Mus musculus Serpina1b – Alpha-1-antitrypsin 1-2

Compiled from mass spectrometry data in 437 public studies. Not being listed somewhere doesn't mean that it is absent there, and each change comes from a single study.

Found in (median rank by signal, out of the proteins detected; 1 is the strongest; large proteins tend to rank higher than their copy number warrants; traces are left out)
gonadal adipose tissue: rank 10 of 6400 (1 study)
ascites: rank 17 of 1500 (2 studies, 2 to 32)
bronchoalveolar lavage fluid: rank 16 of 690 (4 studies, 1 to 39)
neuroblastoma tumor: rank 68 of 8200 (2 studies, 16 to 120)
gonadal white adipose tissue: rank 26 of 1000 (1 study)
blood plasma: rank 17 of 450 (20 studies, middle half 10 to 24)
blood serum: rank 16 of 350 (7 studies, 7 to 200)
efferent mesenteric lymph: rank 16 of 350 (1 study)
afferent mesenteric lymph: rank 16 of 330 (1 study)
blood plasma (Mus musculus with Candida albicans): rank 25 of 450 (1 study)
small intestine: rank 92 of 5200 (1 study)
cerebrospinal fluid: rank 42 of 900 (8 studies, middle half 33 to 52)
subcutaneous white adipose tissue: rank 110 of 6100 (3 studies, 7 to 140)
brain interstitial fluid: rank 39 of 510 (1 study)
large intestine: rank 150 of 7300 (1 study)
peritoneal fluid: rank 27 of 160 (1 study)
feces: rank 54 of 560 (2 studies, 23 to 85)
tendon: rank 140 of 3000 (2 studies, 67 to 200)
saliva: rank 140 of 2700 (1 study)
adipose tissue: rank 220 of 6500 (1 study)
synovial fluid: rank 120 of 2000 (1 study)
urine: rank 69 of 580 (7 studies, 26 to 130)
epididymal white adipose tissue: rank 210 of 4800 (5 studies, 120 to 1600)
cecal contents (microbial community with Mus musculus): rank 140 of 1800 (1 study)
subcutaneous adipose tissue: rank 250 of 6200 (2 studies, 210 to 290)
forepaw: rank 200 of 3500 (1 study)
abscess interface (Mus musculus with Staphylococcus aureus): rank 160 of 2200 (1 study)
feces (microbial community with Mus musculus): rank 82 of 530 (2 studies, 48 to 120)
back skin: rank 220 of 3600 (1 study)
oral lavage: rank 54 of 200 (1 study)
bone marrow: rank 300 of 6200 (3 studies, 31 to 1800)
visceral adipose tissue: rank 330 of 6300 (2 studies, 240 to 420)
kidney abscess (Mus musculus with Staphylococcus aureus): rank 200 of 2100 (1 study)
peripheral nerve: rank 240 of 2900 (1 study)
rectus femoris muscle: rank 260 of 2700 (1 study)
thymus: rank 490 of 7900 (2 studies, 140 to 830)
aorta: rank 290 of 2800 (6 studies, 150 to 1400)
lung: rank 450 of 5400 (20 studies, middle half 160 to 890)
heart infarct border zone: rank 330 of 2900 (1 study)
brown adipose tissue: rank 400 of 3800 (12 studies, middle half 280 to 480)
middle cerebral artery: rank 220 of 1100 (1 study)
soleus muscle: rank 360 of 2500 (6 studies, 160 to 650)
ovary: rank 610 of 6900 (2 studies, 370 to 840)
gonadal white adipocytes: rank 640 of 7600 (1 study)
sciatic nerve: rank 420 of 3300 (3 studies, 30 to 460)
triceps brachii muscle: rank 340 of 2000 (1 study)
left ventricle: rank 530 of 4700 (6 studies, 330 to 770)
skin: rank 410 of 2600 (4 studies, 160 to 860)
kidney (Mus musculus with Mouse kidney parvovirus): rank 370 of 2100 (1 study)
testis: rank 600 of 5200 (9 studies, middle half 400 to 1000)
amniotic fluid: rank 190 of 530 (1 study)
thoracic aorta: rank 550 of 4400 (2 studies, 300 to 810)
gastrocnemius muscle: rank 430 of 2600 (6 studies, 110 to 1200)
heart: rank 490 of 3400 (34 studies, middle half 340 to 1200)
small mesenteric artery: rank 300 of 1100 (1 study)
right ventricle: rank 650 of 4800 (4 studies, 550 to 730)
skeletal muscle: rank 540 of 3200 (17 studies, middle half 180 to 660)
mammary xenograft tumor (Homo sapiens with Mus musculus): rank 900 of 8100 (1 study)
carotid artery: rank 170 of 300 (1 study)
sublingual gland: rank 630 of 3900 (1 study)
seminal vesicle: rank 240 of 560 (1 study)
aortic arch: rank 370 of 1300 (2 studies, 260 to 480)
tibialis anterior muscle: rank 450 of 1900 (4 studies, 360 to 780)
submandibular gland: rank 670 of 3900 (1 study)
muscle-tendon junction: rank 630 of 3400 (1 study)
right atrium: rank 800 of 5500 (2 studies, 490 to 1100)
intestine: rank 870 of 6000 (4 studies, 320 to 2800)
left atrium: rank 810 of 5300 (2 studies, 540 to 1100)
cornea: rank 380 of 1100 (1 study)
jejunum: rank 1000 of 7600 (2 studies, 540 to 1500)
cortex: rank 950 of 6700 (1 study)
stomach: rank 1000 of 7700 (3 studies, 140 to 1400)
kidney cortex: rank 500 of 1700 (2 studies, 120 to 880)
kidney: rank 860 of 5100 (26 studies, middle half 430 to 1400)
midbrain: rank 920 of 5100 (1 study)
cerebral microvessels: rank 630 of 2300 (1 study)
pancreas: rank 920 of 4800 (4 studies, 33 to 1400)
hypothalamus: rank 950 of 5000 (6 studies, 670 to 1300)
cecum: rank 890 of 4200 (1 study)
liver: rank 960 of 4800 (83 studies, middle half 600 to 1400)
spleen: rank 1200 of 7400 (8 studies, middle half 740 to 2000)
colon: rank 910 of 3700 (10 studies, middle half 730 to 1600)
diaphragm: rank 1200 of 6100 (1 study)
flexor digitorum brevis muscle: rank 640 of 1700 (1 study)
brainstem: rank 940 of 3300 (1 study)
extensor digitorum longus muscle: rank 660 of 1600 (1 study)
hepatocytes: rank 1300 of 6600 (3 studies, 680 to 2100)
hippocampal graft (Homo sapiens with Mus musculus): rank 1400 of 7600 (1 study)
tear fluid: rank 610 of 1300 (2 studies, 540 to 690)
proximal colon: rank 1300 of 5900 (1 study)
prostate: rank 990 of 3100 (2 studies, 730 to 1200)
heart left ventricle: rank 980 of 2900 (7 studies, 350 to 1900)
spinal cord: rank 1000 of 3300 (5 studies, 210 to 2000)
ileum: rank 1400 of 6100 (1 study)
colon (Mus musculus with Citrobacter rodentium): rank 1300 of 4700 (1 study)
distal colon: rank 1500 of 6000 (1 study)
circle of Willis: rank 1300 of 4000 (1 study)
back skin dermis: rank 890 of 1900 (1 study)
alveolar macrophages: rank 1300 of 4000 (1 study)
colonic mucus: rank 810 of 1500 (1 study)
medial prefrontal cortex: rank 1000 of 2400 (1 study)
lung tumor: rank 1500 of 5000 (2 studies, 620 to 2400)
quadriceps muscle: rank 1300 of 3100 (3 studies, 400 to 1400)
superior mesenteric artery: rank 1100 of 2400 (1 study)
lacrimal gland: rank 900 of 1500 (1 study)
ventral tegmental area: rank 1400 of 3200 (1 study)
sperm: rank 1600 of 3800 (2 studies, 1300 to 1800)
blood basophils: rank 1600 of 3700 (1 study)
muscle: rank 1200 of 2200 (2 studies, 150 to 2300)
peritoneal mast cells: rank 1800 of 4700 (1 study)
ear dermis: rank 1200 of 2000 (1 study)
brain: rank 2100 of 5800 (23 studies, middle half 1600 to 3200)
lung neutrophils: rank 1800 of 4200 (1 study)
cerebellum: rank 1700 of 3600 (7 studies, 520 to 4100)
embryo head: rank 2500 of 7400 (1 study)
cortical thymic epithelial cells: rank 1600 of 2900 (1 study)
cerebral cortex: rank 2400 of 6500 (8 studies, middle half 2100 to 3800)
dentate gyrus: rank 2100 of 4700 (1 study)
neural retina: rank 2400 of 6200 (2 studies, 990 to 3900)
embryo: rank 2400 of 5700 (1 study)
liver endothelial cells: rank 2100 of 4100 (1 study)
kidney tubules: rank 2600 of 6100 (2 studies, 1800 to 3300)
hippocampus: rank 2400 of 5200 (17 studies, middle half 1600 to 3300)
retina: rank 2500 of 5400 (2 studies, 1400 to 3600)
prefrontal cortex: rank 2600 of 5600 (2 studies, 1400 to 3800)
nucleus pulposus: rank 2200 of 4300 (1 study)
frontal cortex: rank 2300 of 4200 (1 study)
cardiac outflow tract: rank 2900 of 6200 (1 study)
intestinal epithelial cells: rank 3300 of 7300 (1 study)
embryonic cerebral cortex: rank 3000 of 5300 (1 study)
kidney glomerulus: rank 3900 of 8800 (1 study)
glomerulus: rank 2900 of 4200 (3 studies, 380 to 3400)
splenic red pulp macrophages: rank 3600 of 6400 (1 study)
colon epithelial cells: rank 3200 of 4700 (1 study)
peritoneal macrophages: rank 4200 of 6800 (1 study)
CD8+ T cells: rank 4700 of 7700 (1 study)
thalamus: rank 5100 of 8800 (1 study)
posterior presomitic mesoderm: rank 4800 of 7400 (1 study)
anterior presomitic mesoderm: rank 5100 of 7500 (1 study)
glomeruli: rank 6500 of 9700 (1 study)

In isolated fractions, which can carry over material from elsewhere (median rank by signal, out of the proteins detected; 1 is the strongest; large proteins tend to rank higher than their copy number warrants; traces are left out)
blood serum, glycoprotein enrichment: rank 3 of 600 (1 study)
blood serum, HDL: rank 9 of 610 (1 study)
blood serum, depleted of abundant proteins: rank 13 of 740 (5 studies, 10 to 170)
blood serum, VLDL: rank 33 of 960 (1 study)
blood plasma, extracellular vesicles: rank 45 of 1200 (2 studies, 33 to 57)
sciatic nerve, myelin: rank 64 of 1000 (1 study)
triceps brachii muscle, soluble fraction: rank 59 of 720 (1 study)
blood plasma, depleted of abundant proteins: rank 28 of 150 (2 studies, 27 to 29)
blood plasma, extracellular vesicles (Mus musculus with Homo sapiens with Plasmodium vivax): rank 41 of 250 (1 study)
placenta, extracellular vesicles: rank 100 of 1200 (1 study)
gastrocnemius muscle, soluble fraction: rank 220 of 4300 (1 study)
blood plasma, VLDL: rank 46 of 170 (1 study)
feces, extracellular proteins (Mus musculus with microbial community): rank 69 of 370 (1 study)
liver, membranes: rank 330 of 3500 (1 study)
liver, mitochondria: rank 290 of 2600 (2 studies, 250 to 320)
tail tendon, soluble fraction: rank 340 of 2600 (1 study)
heart, mitochondria: rank 390 of 3000 (1 study)
skeletal muscle, soluble fraction: rank 450 of 3100 (1 study)
lung, soluble fraction: rank 360 of 1900 (1 study)
tail tendon, high salt/SDS extract: rank 280 of 1100 (1 study)
lung, insoluble fraction: rank 380 of 2000 (1 study)
Engelbreth-Holm-Swarm sarcoma, extracellular matrix: rank 380 of 1600 (1 study)
heart left ventricle, soluble fraction: rank 660 of 3800 (1 study)
testis, 80S ribosomes: rank 410 of 1400 (1 study)
pancreas, soluble fraction: rank 790 of 4000 (1 study)
heart, membranes: rank 980 of 3800 (2 studies, 720 to 1200)
cerebral cortex, cytosol: rank 1700 of 8200 (1 study)
liver, cytoplasm: rank 1600 of 6600 (1 study)
kidney, nuclear extract: rank 1900 of 7200 (1 study)
hippocampus, cytosol: rank 2300 of 7800 (1 study)

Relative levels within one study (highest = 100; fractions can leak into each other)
lung 100, heart 57, spleen 46, liver 46, down to cerebellum 29
kidney 100, liver 56, brain 27
tendon 100, skeletal muscle 32, muscle-tendon junction 22
kidney 100, liver 87, brain 21
subcutaneous white adipose tissue 100, heart 60, gonadal adipose tissue 59, kidney 41, down to brain 5

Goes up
amniotic fluid of mouse fetuses; day 17 vs day 15: 2.4-fold (n=3)
aorta of C57BL/6J mice; LPS (4 h) vs saline: 2.5-fold (n=3)
corpus callosum of mice; lysolecithin lesion at 7 dpi vs no injection: 5.6-fold (n=4)
corpus callosum of mice; lysolecithin lesion at 14 dpi vs no injection: 2.4-fold (n=5)
isolated glomeruli from kidneys of mice; nephrin immunization vs PBS control: 1.9-fold (n=6)
kidney of adult mice; unilateral ureteral obstruction vs sham operation: 2.7-fold (n=5)
kidney of male mice; ischemia-reperfusion injury vs sham, both on control diet: 2.2-fold (n=3)
kidney of male mice; ischemia-reperfusion injury vs sham, both on methionine-deprived diet: 1.6-fold (n=3)
mitochondria isolated from liver of adult C3H/HeJ mice; DEN-induced tumor vs saline-treated liver: 3.7-fold (n=8)
mitochondria isolated from liver of adult C3H/HeJ mice; DEN-induced tumor vs nontumor tissue of DEN-treated mice: 3.6-fold (n=9)
liver of mice; advanced NASH (fibrotic) vs normal: 1.5-fold (n=8)
liver of mice; long-acting glucagon analogue vs vehicle, chow diet: 1.8-fold (n=4)
lung of adult male C57BL/6 mice; LPS plus insulin vs saline control: 2-fold (n=3)
lung tissue of mice; bleomycin vs saline, in Vcan heterozygous mice: 2.8-fold (n=3)
lung of adult C57BL/6J mice; bleomycin (21 days) vs PBS, in wild type: 2.2-fold (n=3)
pancreas of mice; cerulein-induced acute pancreatitis vs sham: 3-fold (n=6)
proximal colon of mice; treated vs untreated: 1.6-fold (n=8)
right ventricle of mice; Pkp2 conditional knockout vs control: 1.6-fold (n=5)
right ventricle of male C57BL/6J mice; old (20 months) vs young (3 months): 1.7-fold (n=5)
skin of mice; skin incision vs sham: 2.6-fold (n=3)
back skin of adult mice; imiquimod with vehicle gel vs vehicle gel only: 1.6-fold (n=6)
spleen of C57BL/6J mice; 4 weeks vs 1 week of age: 2.3-fold (n=10)
spleen of C57BL/6J mice; 8 weeks vs 4 weeks of age: 1.7-fold (n=10)
tears of adult female mice; corneal abrasion (18 h) vs basal, in Pax6+/+ mice: 44-fold (n=5)
tears of adult female mice; corneal abrasion (18 h) vs basal, in Pax6+/- mutant mice: 43-fold (n=5)
tears of adult male mice; corneal abrasion (18 h) vs basal, in Pax6+/+ mice: 10-fold (n=5)
tears of adult male mice; corneal abrasion (18 h) vs basal, in Pax6+/- mutant mice: 55-fold (n=5)
tears of adult female mice; Pax6+/- mutant vs Pax6+/+ control, basal tears: 3.4-fold (n=5)

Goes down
blood plasma of C57BL/6J wild-type mice; Candida albicans infection vs naive, in wild-type mice: 1.5-fold (n=6)
blood plasma of 8-week-old C57BL/6J wild-type mice; yeast infection (72 h) vs naive, in wild-type mice: 1.5-fold (n=6)
blood plasma of C57BL/6 (Black) mice; 5 days after Trypanosoma brucei brucei infection vs before infection, in control Black mice: 3-fold (n=4)
blood plasma of haptoglobin-knockout mice; 5 days after Trypanosoma brucei brucei infection vs before infection, in haptoglobin-knockout mice: 2.3-fold (n=4)
blood plasma of C57BL/6 (Black) mice; 12 days after Trypanosoma brucei brucei infection vs before infection, in control Black mice: 2.7-fold (n=3)
blood plasma of haptoglobin-knockout mice; 12 days after Trypanosoma brucei brucei infection vs before infection, in haptoglobin-knockout mice: 1.9-fold (n=3)
serum of adult male DBA/2 mice; malaria-associated ARDS at 7 days post-infection vs uninfected control: 1.5-fold (n=4)
serum of adult male DBA/2 mice; malaria-associated ARDS at 9 days post-infection vs uninfected control: 1.9-fold (n=4)
TCA/acetone-precipitated serum of adult male DBA/2 mice; malaria-associated ARDS at 7 days post-infection vs uninfected control: 1.7-fold (n=4)
TCA/acetone-precipitated serum of adult male DBA/2 mice; malaria-associated ARDS at 9 days post-infection vs uninfected control: 1.8-fold (n=4)
brainstem of 10-day-old mice; Pex2 knockout vs control: 2.3-fold (n=5)
bronchoalveolar lavage fluid of mice; LPS (48 h) vs unchallenged, wild type mice: 2-fold
cecum of adult female C57BL/6J mice; germ-free vs conventional microbiota: 2.1-fold (n=7)
cerebellum of 10-day-old mice; Pex2 knockout vs control: 2.3-fold (n=5)
epididymal visceral white adipose tissue of mice; 8 weeks high-fat diet vs 8 weeks regular chow: 2-fold (n=5)
epididymal visceral white adipose tissue of mice; 4 weeks high-fat diet then 4 weeks chow vs 8 weeks regular chow: 1.9-fold (n=5)
heart of young mice; cardiac-specific Cox10 knockout vs wild type: 1.3-fold (n=5)
hearts of mice; Rbm20-R636Q homozygous (DCM) vs wild type, both given PBS: 1.5-fold (n=4)
intestinal epithelial cells isolated from the colon of mice; wild-type Citrobacter rodentium infection vs uninfected: 1.8-fold (n=2)
kidney of C57BL/6J mice; 4 weeks vs 1 week of age: 2.2-fold (n=10)
liver of C57BL/6N-background mice; Apc/Smad4 intestinal cancer cachexia vs wild-type littermates, females: 1.6-fold (n=2)
liver of C57BL/6N-background mice; Apc/Smad4 intestinal cancer cachexia vs wild-type littermates, males: 1.7-fold (n=2)
lung of adult C57BL/6J mice; Adh5 knockout vs wild type, both bleomycin-treated: 1.9-fold (n=3)
white adipose tissue of mice; 5% protein vs 20% protein diet, both high-carbohydrate, wild type: 2.3-fold (n=4)

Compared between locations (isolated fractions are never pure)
Mus musculus; heart vs skeletal muscle: 1.4-fold higher (n=4)
Mus musculus; kidney vs brain: 3.7-fold higher (n=2)
Mus musculus; kidney vs brain: 4.6-fold higher (n=2)
Mus musculus nuclear extract; kidney vs liver, ZT4: 2.6-fold higher (n=3)
Mus musculus liver; pericentric heterochromatin vs whole nuclei, liver: quantified only in liver nuclei (n=3)
Mus musculus; liver vs brain: 4-fold higher (n=2)
Mus musculus nuclear extract; lung vs liver, ZT7: 2.1-fold higher (n=3)
Mus musculus; sorted mast cells vs total peritoneal exudate cells: 4.7-fold higher (n=6)
soleus muscle of mice, dissected into parts; tendon vs central muscle: 2.9-fold higher (n=4)
soleus muscle of mice, dissected into parts; tendon vs muscle-tendon junction: 4.2-fold higher (n=4)